## Gallus gallus XP_046754787.1 – eukaryotic translation initiation factor 4 gamma 1 isoform X1

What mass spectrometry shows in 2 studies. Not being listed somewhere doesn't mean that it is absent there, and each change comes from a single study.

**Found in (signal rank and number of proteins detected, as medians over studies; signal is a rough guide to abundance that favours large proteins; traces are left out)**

DF-1 cells — no. 170 of 2800 (1 study)
DF-1 cells (Gallus gallus with Infectious bursal disease virus) — no. 180 of 2900 (1 study)
egg tooth — no. 190 of 1400 (1 study)
upper beak epithelium — no. 230 of 1500 (1 study)